Proteins in the detergent-insoluble fraction of uninduced human MB135 myoblasts (1 to 238 of 3340)

Uninduced MB135 human myoblasts carrying an inducible expanded PABPN1 transgene were fractionated in sequence. Cytosolic and detergent-soluble nuclear proteins were removed first. The remaining pellet was dissolved in SDS, and this is where chromatin and aggregated proteins end up.

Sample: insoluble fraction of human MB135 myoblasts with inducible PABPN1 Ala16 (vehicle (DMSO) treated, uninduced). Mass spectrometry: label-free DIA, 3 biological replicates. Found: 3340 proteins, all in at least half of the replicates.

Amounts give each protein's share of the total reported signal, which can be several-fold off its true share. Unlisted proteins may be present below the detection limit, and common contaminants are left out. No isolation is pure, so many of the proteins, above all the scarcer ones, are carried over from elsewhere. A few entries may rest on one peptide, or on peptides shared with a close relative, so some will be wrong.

H4C1 – Histone H4  350000 ppm, usual location: nucleus and chromosome
H3-7 – Histone H3-7  160000 ppm, usual location: nucleus and chromosome
VIM – Vimentin  74000 ppm, usual location: cytoplasm and cytoskeleton
H1-4/H1-2 – Histone H1.4  71000 ppm, usual location: nucleus and chromosome
H2BC11/H2BC18/H2BC9 – Histone H2B type 1-J  22000 ppm, usual location: nucleus and chromosome
H1-5 – Histone H1.5  21000 ppm, usual location: nucleus and chromosome
DES – Desmin  20000 ppm, usual location: cytoplasm and myofibril
RPS27A – Ubiquitin-ribosomal protein eS31 fusion protein  19000 ppm, usual location: cytoplasm and nucleus
FN1 – Fibronectin  15000 ppm, usual location: secreted and extracellular space
H2BC18/H2BC9 – Histone H2B type 2-F  14000 ppm, usual location: nucleus and chromosome
ACTB/ACTG1/ACTA1 – Actin, cytoplasmic 1  14000 ppm, usual location: cytoplasm and cytoskeleton
H3C1/H3-3A/H3C15 – Histone H3.1  11000 ppm, usual location: nucleus and chromosome
H2AZ1/H2AZ2 – Histone H2A.Z  11000 ppm, usual location: nucleus and chromosome
LGALS1 – Galectin-1  10000 ppm, usual location: secreted and extracellular space
POTEI/ACTB/ACTG1/… – POTE ankyrin domain family member I  9700 ppm
MACROH2A1 – Core histone macro-H2A.1  5900 ppm, usual location: nucleus and chromosome
HNRNPC – Heterogeneous nuclear ribonucleoproteins C1/C2  4500 ppm, usual location: nucleus
LMNA – Prelamin-A/C  4500 ppm, usual location: nucleus and nucleoplasm
KRT8/VIM/DES/… – Keratin, type II cytoskeletal 8  3500 ppm, usual location: cytoplasm and nucleus
HSPG2 – Basement membrane-specific heparan sulfate proteoglycan core protein  3000 ppm, usual location: secreted and extracellular space
NES – Nestin  2500 ppm
NT5E – 5'-nucleotidase  2500 ppm, usual location: cell membrane
HP1BP3 – Heterochromatin protein 1-binding protein 3  2200 ppm, usual location: nucleus and chromosome
ACTA1 – Actin, alpha skeletal muscle  2200 ppm, usual location: cytoplasm and cytoskeleton
H2AX/H2AC21 – Histone H2AX  2000 ppm, usual location: nucleus and chromosome
HMGA1 – High mobility group protein HMG-I/HMG-Y  2000 ppm, usual location: nucleus and chromosome
H2AC11/H2AC7/H2AC20/… – Histone H2A type 1  1500 ppm, usual location: nucleus and chromosome
GAPDH – Glyceraldehyde-3-phosphate dehydrogenase  1400 ppm, usual location: cytoplasm and cytosol
KIF23 – Kinesin-like protein KIF23  1300 ppm, usual location: nucleus and cytoplasm
H1-0 – Histone H1.0  1300 ppm, usual location: nucleus and chromosome
HNRNPA2B1 – Heterogeneous nuclear ribonucleoproteins A2/B1  1300 ppm, usual location: nucleus and nucleoplasm
HSPA5/HSPA8/HSPA2 – Endoplasmic reticulum chaperone BiP  1000 ppm, usual location: endoplasmic reticulum and melanosome
XRCC6 – X-ray repair cross-complementing protein 6  1000 ppm, usual location: nucleus and chromosome
PLEC – Plectin  960 ppm, usual location: cytoplasm and cytoskeleton
HSPA8/HSPA6/HSPA2 – Heat shock cognate 71 kDa protein  920 ppm, usual location: cytoplasm and melanosome
RPL27A – Large ribosomal subunit protein uL15  900 ppm, usual location: cytoplasm
CBX1 – Chromobox protein homolog 1  870 ppm, usual location: nucleus
TUBA4A/TUBA1C – Tubulin alpha-4A chain  860 ppm, usual location: cytoplasm and cytoskeleton
SNU13 – NHP2-like protein 1  810 ppm, usual location: nucleus and nucleolus
RPS14 – Small ribosomal subunit protein uS11  780 ppm, usual location: cytoplasm and nucleus
HNRNPM – Heterogeneous nuclear ribonucleoprotein M  760 ppm, usual location: nucleus and nucleolus
DDX39A/DDX39B – ATP-dependent RNA helicase DDX39A  760 ppm, usual location: nucleus and cytoplasm
EEF1A1/EEF1A2 – Elongation factor 1-alpha 1  740 ppm, usual location: cytoplasm and nucleus
NOP58 – Nucleolar protein 58  740 ppm, usual location: nucleus and nucleolus
RSL1D1 – Ribosomal L1 domain-containing protein 1  720 ppm, usual location: nucleus and nucleolus
RPS6 – Small ribosomal subunit protein eS6  680 ppm, usual location: cytoplasm and nucleus
XRCC5 – X-ray repair cross-complementing protein 5  670 ppm, usual location: nucleus and nucleolus
RPS9 – Small ribosomal subunit protein uS4  660 ppm, usual location: cytoplasm and nucleus
COL1A1 – Collagen alpha-1(I) chain  660 ppm, usual location: secreted and extracellular space
ANPEP – Aminopeptidase N  640 ppm, usual location: cell membrane
ACTN4/ACTN1 – Alpha-actinin-4  640 ppm, usual location: nucleus and cytoplasm
H2AC4/H2AC25/H2AC6 – Histone H2A type 1-B/E  620 ppm, usual location: nucleus and chromosome
RPL22 – Large ribosomal subunit protein eL22  620 ppm, usual location: cytoplasm
CBX5 – Chromobox protein homolog 5  590 ppm, usual location: nucleus and chromosome
TOP2A/TOP2B – DNA topoisomerase 2-alpha  580 ppm, usual location: cytoplasm and nucleus
RPS8 – Small ribosomal subunit protein eS8  580 ppm, usual location: cytoplasm and membrane
TFAM – Transcription factor A, mitochondrial  580 ppm, usual location: mitochondrion
RPS13 – Small ribosomal subunit protein uS15  550 ppm, usual location: cytoplasm and nucleus
EPPK1/PLEC – Epiplakin  530 ppm, usual location: cytoplasm and cytoskeleton
RPS18 – Small ribosomal subunit protein uS13  520 ppm, usual location: cytoplasm
HNRNPU – Heterogeneous nuclear ribonucleoprotein U  510 ppm, usual location: nucleus and chromosome
NOP56 – Nucleolar protein 56  500 ppm, usual location: nucleus and nucleolus
MYO1D – Unconventional myosin-Id  500 ppm, usual location: cytoplasm and perikaryon
HNRNPK – Heterogeneous nuclear ribonucleoprotein K  500 ppm, usual location: cytoplasm and nucleus
EMD – Emerin  490 ppm, usual location: nucleus
SNRNP200 – U5 small nuclear ribonucleoprotein 200 kDa helicase  480 ppm, usual location: nucleus
RALY – RNA-binding protein Raly  480 ppm, usual location: nucleus
MYH9 – Myosin-9  470 ppm, usual location: cytoplasm and cytoskeleton
DHX9 – ATP-dependent RNA helicase A  450 ppm, usual location: nucleus and nucleoplasm
HNRNPH1/HNRNPF – Heterogeneous nuclear ribonucleoprotein H  450 ppm, usual location: nucleus and nucleoplasm
TUBA1C – Tubulin alpha-1C chain  440 ppm, usual location: cytoplasm and cytoskeleton
RPS23 – Small ribosomal subunit protein uS12  430 ppm, usual location: cytoplasm and cytosol
HNRNPA3 – Heterogeneous nuclear ribonucleoprotein A3  430 ppm, usual location: nucleus
THBS1 – Thrombospondin-1  430 ppm, usual location: secreted and cell surface
PDCD11 – Protein RRP5 homolog  430 ppm, usual location: nucleus and nucleolus
LMNB1 – Lamin-B1  420 ppm, usual location: nucleus
RPS11 – Small ribosomal subunit protein uS17  420 ppm, usual location: cytoplasm and nucleus
PKM/PKLR – Pyruvate kinase PKM  420 ppm, usual location: cytoplasm and nucleus
IMMT – MICOS complex subunit MIC60  420 ppm, usual location: mitochondrion
UBTF – Nucleolar transcription factor 1  420 ppm, usual location: nucleus and nucleolus
RPS2 – Small ribosomal subunit protein uS5  410 ppm, usual location: cytoplasm and nucleus
TUBB/TUBB3/TUBB2A – Tubulin beta chain  410 ppm, usual location: cytoplasm and cytoskeleton
FAU – Ubiquitin-like FUBI-ribosomal protein eS30 fusion protein  400 ppm, usual location: cytoplasm and nucleus
CAV3/CAV1 – Caveolin-3  390 ppm, usual location: Golgi and cell membrane
MACROH2A2 – Core histone macro-H2A.2  390 ppm, usual location: nucleus and chromosome
HNRNPD – Heterogeneous nuclear ribonucleoprotein D0  380 ppm, usual location: nucleus and cytoplasm
COL1A2 – Collagen alpha-2(I) chain  370 ppm, usual location: secreted and extracellular space
COL3A1 – Collagen alpha-1(III) chain  370 ppm, usual location: secreted and extracellular space
PARP1 – Poly [ADP-ribose] polymerase 1  350 ppm, usual location: chromosome and nucleus
RPL23A – Large ribosomal subunit protein uL23  350 ppm, usual location: cytoplasm and nucleus
FBL – rRNA 2'-O-methyltransferase fibrillarin  350 ppm, usual location: nucleus and nucleolus
TPM3/TPM2/TPM1/… – Tropomyosin alpha-3 chain  350 ppm, usual location: cytoplasm and cytoskeleton
RPL18 – Large ribosomal subunit protein eL18  340 ppm, usual location: cytoplasm and cytosol
RAN – GTP-binding nuclear protein Ran  340 ppm, usual location: nucleus and cytoplasm
TRIM28 – Transcription intermediary factor 1-beta  340 ppm, usual location: nucleus
ALPL – Alkaline phosphatase, tissue-nonspecific isozyme  330 ppm, usual location: cell membrane and extracellular vesicle membrane
RPS27L – Ribosomal protein eS27-like  330 ppm
LMO7 – LIM domain only protein 7  320 ppm
ZNF512 – Zinc finger protein 512  320 ppm, usual location: nucleus
VDAC1 – Non-selective voltage-gated ion channel VDAC1  320 ppm, usual location: mitochondrion and cell membrane
BANF1 – Barrier-to-autointegration factor  320 ppm, usual location: nucleus and chromosome
ACTN1/ACTN2 – Alpha-actinin-1  320 ppm, usual location: cytoplasm and cytoskeleton
RPL17 – Large ribosomal subunit protein uL22  310 ppm, usual location: cytoplasm
RPL13 – Large ribosomal subunit protein eL13  310 ppm, usual location: cytoplasm
SP110 – Sp110 nuclear body protein  310 ppm, usual location: nucleus
RPS28 – Small ribosomal subunit protein eS28  300 ppm, usual location: cytoplasm and cytosol
MYL9 – Myosin regulatory light polypeptide 9  300 ppm, usual location: cytoplasm and cytoskeleton
RPL7A – Large ribosomal subunit protein eL8  300 ppm, usual location: cytoplasm
SERPINH1 – Serpin H1  300 ppm, usual location: endoplasmic reticulum
TGFBI – Transforming growth factor-beta-induced protein ig-h3  300 ppm, usual location: secreted and extracellular space
RPS25 – Small ribosomal subunit protein eS25  300 ppm, usual location: cytoplasm
SLC25A5/SLC25A6 – ADP/ATP translocase 2  290 ppm, usual location: mitochondrion and membrane
SUPT16H – FACT complex subunit SPT16  290 ppm, usual location: nucleus and chromosome
NUMA1 – Nuclear mitotic apparatus protein 1  290 ppm, usual location: nucleus and nucleoplasm
RPL11 – Large ribosomal subunit protein uL5  290 ppm, usual location: nucleus and nucleolus
H1-2 – Histone H1.2  290 ppm, usual location: nucleus and chromosome
NPM1 – Nucleophosmin  280 ppm, usual location: nucleus and nucleolus
SMARCA5 – SWI/SNF-related matrix-associated actin-dependent regulator of chromatin subfamily A member 5  280 ppm, usual location: nucleus and chromosome
ILF3 – Interleukin enhancer-binding factor 3  280 ppm, usual location: nucleus and nucleolus
RPS4X – Small ribosomal subunit protein eS4, X isoform  280 ppm, usual location: cytoplasm and nucleus
CDH13 – Cadherin-13  280 ppm, usual location: cell membrane and cytoplasm
SNRPD3 – Small nuclear ribonucleoprotein Sm D3  280 ppm, usual location: cytoplasm and cytosol
RPS3 – Small ribosomal subunit protein uS3  280 ppm, usual location: cytoplasm and nucleus
HSP90AA1/HSP90AB1 – Heat shock protein HSP 90-alpha  280 ppm, usual location: nucleus and cytoplasm
HNRNPA1 – Heterogeneous nuclear ribonucleoprotein A1  270 ppm, usual location: nucleus and cytoplasm
IQGAP1 – Ras GTPase-activating-like protein IQGAP1  270 ppm, usual location: cell membrane and nucleus
TUBB4A/TUBB/TUBB4B/… – Tubulin beta-4A chain  270 ppm, usual location: cytoplasm and cytoskeleton
NCL – Nucleolin  270 ppm, usual location: nucleus and nucleolus
RNPS1 – RNA-binding protein with serine-rich domain 1  270 ppm, usual location: nucleus and cytoplasm
RPS16 – Small ribosomal subunit protein uS9  270 ppm, usual location: cytoplasm and nucleus
RPL7 – Large ribosomal subunit protein uL30  270 ppm, usual location: cytoplasm
COL5A1 – Collagen alpha-1(V) chain  260 ppm, usual location: secreted and extracellular space
EMILIN1 – EMILIN-1  260 ppm, usual location: secreted and extracellular space
SNRPE – Small nuclear ribonucleoprotein E  260 ppm, usual location: cytoplasm and cytosol
SF3B1 – Splicing factor 3B subunit 1  260 ppm, usual location: nucleus
BAZ1B – Tyrosine-protein kinase BAZ1B  260 ppm, usual location: nucleus
DDX21 – Nucleolar RNA helicase 2  250 ppm, usual location: nucleus and nucleolus
RBMX/RBMXL1 – RNA-binding motif protein, X chromosome  250 ppm, usual location: nucleus
RPL23 – Large ribosomal subunit protein uL14  250 ppm, usual location: cytoplasm
PRPF8 – Pre-mRNA-processing-splicing factor 8  250 ppm, usual location: nucleus
FGF2 – Fibroblast growth factor 2  250 ppm, usual location: secreted and nucleus
TGM2 – Protein-glutamine gamma-glutamyltransferase 2  250 ppm, usual location: cytoplasm and cytosol
FLNA – Filamin-A  250 ppm, usual location: cytoplasm and cell cortex
LRRC17 – Leucine-rich repeat-containing protein 17  250 ppm, usual location: secreted and extracellular space
PPIA – Peptidyl-prolyl cis-trans isomerase A  250 ppm, usual location: cytoplasm and secreted
YBX1 – Y-box-binding protein 1  250 ppm, usual location: cytoplasm and nucleus
RPL4 – Large ribosomal subunit protein uL4  240 ppm, usual location: cytoplasm
HNRNPR/SYNCRIP – Heterogeneous nuclear ribonucleoprotein R  240 ppm, usual location: nucleus and microsome
RPL6 – Large ribosomal subunit protein eL6  240 ppm, usual location: cytoplasm and cytosol
HNRNPUL2 – Heterogeneous nuclear ribonucleoprotein U-like protein 2  240 ppm, usual location: nucleus
YWHAQ/YWHAB/YWHAG/… – 14-3-3 protein theta  240 ppm, usual location: cytoplasm
MECP2 – Methyl-CpG-binding protein 2  240 ppm, usual location: nucleus
RPL31 – Large ribosomal subunit protein eL31  240 ppm, usual location: cytoplasm
PNN – Pinin  240 ppm, usual location: nucleus and cell junction
FUS/TAF15 – RNA-binding protein FUS  240 ppm, usual location: nucleus
HNRNPH3 – Heterogeneous nuclear ribonucleoprotein H3  240 ppm, usual location: nucleus
ELAVL1 – ELAV-like protein 1  240 ppm, usual location: cytoplasm and nucleus
CBX3 – Chromobox protein homolog 3  240 ppm, usual location: nucleus
TMPO – Lamina-associated polypeptide 2, isoform alpha  230 ppm, usual location: nucleus and chromosome
ILF2 – Interleukin enhancer-binding factor 2  230 ppm, usual location: nucleus and nucleolus
COL5A2 – Collagen alpha-2(V) chain  230 ppm, usual location: secreted and extracellular space
GAR1 – H/ACA ribonucleoprotein complex subunit 1  220 ppm, usual location: nucleus and nucleolus
MAGOH/MAGOHB – Protein mago nashi homolog  220 ppm, usual location: nucleus and cytoplasm
RPL35 – Large ribosomal subunit protein uL29  220 ppm, usual location: cytoplasm
LMNB2 – Lamin-B2  220 ppm, usual location: nucleus
GTPBP4 – GTP-binding protein 4  220 ppm, usual location: nucleus and nucleolus
RPS17 – Small ribosomal subunit protein eS17  220 ppm, usual location: cytoplasm and nucleus
UTP15 – U3 small nucleolar RNA-associated protein 15 homolog  220 ppm, usual location: nucleus and nucleolus
SF3B3 – Splicing factor 3B subunit 3  210 ppm, usual location: nucleus
HSPB1 – Heat shock protein beta-1  210 ppm, usual location: cytoplasm and nucleus
CAV1 – Caveolin-1  210 ppm, usual location: Golgi and cell membrane
RPL26/RPL26L1 – Large ribosomal subunit protein uL24  210 ppm, usual location: cytoplasm
SRSF1 – Serine/arginine-rich splicing factor 1  210 ppm, usual location: cytoplasm and nucleus
PFN1 – Profilin-1  210 ppm, usual location: cytoplasm and cytoskeleton
WDR75 – WD repeat-containing protein 75  210 ppm, usual location: nucleus and nucleolus
VDAC3 – Non-selective voltage-gated ion channel VDAC3  210 ppm, usual location: mitochondrion and membrane
EIF6 – Eukaryotic translation initiation factor 6  210 ppm, usual location: cytoplasm and nucleus
SF3B2 – Splicing factor 3B subunit 2  210 ppm, usual location: nucleus
RPL14 – Large ribosomal subunit protein eL14  210 ppm, usual location: cytoplasm
SYNCRIP – Heterogeneous nuclear ribonucleoprotein Q  210 ppm, usual location: cytoplasm and microsome
ACTG2 – Actin, gamma-enteric smooth muscle  200 ppm, usual location: cytoplasm and cytoskeleton
DDB1 – DNA damage-binding protein 1  200 ppm, usual location: cytoplasm and nucleus
ANXA2 – Annexin A2  200 ppm, usual location: secreted and extracellular space
NEXN – Nexilin  200 ppm, usual location: cytoplasm and cytoskeleton
RPL36AL – Ribosomal protein eL42-like  200 ppm, usual location: cytoplasm
XPC – DNA repair protein complementing XP-C cells  200 ppm, usual location: nucleus and chromosome
RPL13A – Large ribosomal subunit protein uL13  200 ppm, usual location: cytoplasm
DDX50/DDX21 – ATP-dependent RNA helicase DDX50  200 ppm, usual location: nucleus and nucleolus
HDAC1/HDAC2 – Histone deacetylase 1  200 ppm, usual location: nucleus
EIF4A3 – Eukaryotic initiation factor 4A-III  200 ppm, usual location: nucleus and cytoplasm
RACK1 – Small ribosomal subunit protein RACK1  200 ppm, usual location: cell membrane and cytoplasm
DDX3X – ATP-dependent RNA helicase DDX3X  200 ppm, usual location: cell membrane and nucleus
IMP3 – U3 small nucleolar ribonucleoprotein protein IMP3  200 ppm, usual location: nucleus and nucleolus
SNRPD2 – Small nuclear ribonucleoprotein Sm D2  200 ppm, usual location: cytoplasm and cytosol
HMGN1 – Non-histone chromosomal protein HMG-14  190 ppm, usual location: nucleus and cytoplasm
EFTUD2 – 116 kDa U5 small nuclear ribonucleoprotein component  190 ppm, usual location: nucleus
ALDOA – Fructose-bisphosphate aldolase A  190 ppm, usual location: cytoplasm and myofibril
RPL36 – Large ribosomal subunit protein eL36  190 ppm, usual location: cytoplasm and cytosol
TPI1 – Triosephosphate isomerase  190 ppm, usual location: cytoplasm
DHX15 – ATP-dependent RNA helicase DHX15  190 ppm, usual location: nucleus and nucleolus
CYBRD1 – Plasma membrane ascorbate-dependent reductase CYBRD1  190 ppm, usual location: cell membrane and apical cell membrane
HNRNPL – Heterogeneous nuclear ribonucleoprotein L  190 ppm, usual location: nucleus and nucleoplasm
NOC3L – Nucleolar complex protein 3 homolog  180 ppm, usual location: nucleus and nucleolus
ATP5F1A – ATP synthase F(1) complex subunit alpha, mitochondrial  180 ppm, usual location: mitochondrion and cell membrane
KHDRBS3/KHDRBS1/KHDRBS2 – KH domain-containing, RNA-binding, signal transduction-associated protein 3  180 ppm, usual location: nucleus
PHIP – PH-interacting protein  180 ppm, usual location: nucleus
RPS3A – Small ribosomal subunit protein eS1  180 ppm, usual location: cytoplasm and nucleus
RRP12 – RRP12-like protein  180 ppm, usual location: nucleus and nucleolus
MATR3 – Matrin-3  180 ppm, usual location: nucleus
DDX27 – Probable ATP-dependent RNA helicase DDX27  180 ppm, usual location: nucleus and nucleolus
MYL12B/MYL12A – Myosin regulatory light chain 12B  180 ppm
RAB13/RAB15/RAB8A/… – Ras-related protein Rab-13  170 ppm, usual location: cell membrane and cytoplasmic vesicle membrane
HMGB2 – High mobility group protein B2  170 ppm, usual location: nucleus and chromosome
RPS15A – Small ribosomal subunit protein uS8  170 ppm, usual location: cytoplasm and nucleus
WDR43 – WD repeat-containing protein 43  170 ppm, usual location: nucleus and nucleolus
RPL30 – Large ribosomal subunit protein eL30  170 ppm, usual location: cytoplasm
RPL19 – Large ribosomal subunit protein eL19  170 ppm, usual location: cytoplasm
HEATR1 – HEAT repeat-containing protein 1  170 ppm, usual location: nucleus and nucleolus
CTSD – Cathepsin D  170 ppm, usual location: lysosome and melanosome
RPL28 – Large ribosomal subunit protein eL28  170 ppm, usual location: cytoplasm
EZR/MSN/RDX – Ezrin  170 ppm, usual location: apical cell membrane and cell projection
DKC1 – H/ACA ribonucleoprotein complex subunit DKC1  170 ppm, usual location: nucleus and nucleolus
NOLC1 – Nucleolar and coiled-body phosphoprotein 1  170 ppm, usual location: nucleus and nucleolus
SRSF7 – Serine/arginine-rich splicing factor 7  170 ppm, usual location: nucleus and cytoplasm
CENPB – Major centromere autoantigen B  170 ppm, usual location: nucleus and chromosome
ENO1 – Alpha-enolase  170 ppm, usual location: cytoplasm and cell membrane
ATP5F1B – ATP synthase F(1) complex subunit beta, mitochondrial  170 ppm, usual location: mitochondrion
HNRNPAB – Heterogeneous nuclear ribonucleoprotein A/B  160 ppm, usual location: nucleus and cytoplasm
RPS5 – Small ribosomal subunit protein uS7  160 ppm, usual location: cytoplasm and nucleus
SRSF3 – Serine/arginine-rich splicing factor 3  160 ppm, usual location: nucleus and cytoplasm
CHCHD3 – MICOS complex subunit MIC19  160 ppm, usual location: mitochondrion and cytoplasm
PELP1 – Proline-, glutamic acid- and leucine-rich protein 1  160 ppm, usual location: nucleus and nucleolus
RPS7 – Small ribosomal subunit protein eS7  160 ppm, usual location: cytoplasm and cytoskeleton
DNTTIP2 – Deoxynucleotidyltransferase terminal-interacting protein 2  160 ppm, usual location: nucleus and nucleolus
ARPC4 – Actin-related protein 2/3 complex subunit 4  160 ppm, usual location: cytoplasm and cytoskeleton
RPSA – Small ribosomal subunit protein uS2  160 ppm, usual location: cell membrane and cytoplasm
HSP90AB1 – Heat shock protein HSP 90-beta  150 ppm, usual location: cytoplasm and melanosome
GNL3 – Guanine nucleotide-binding protein-like 3  150 ppm, usual location: nucleus and nucleolus

Core and linker histones dominate, along with HMGA1, macroH2A.1 and CBX1, consistent with a chromatin-rich pellet. Intermediate filaments (vimentin, desmin, nestin) and extracellular matrix proteins such as fibronectin, perlecan and collagen I also sediment here.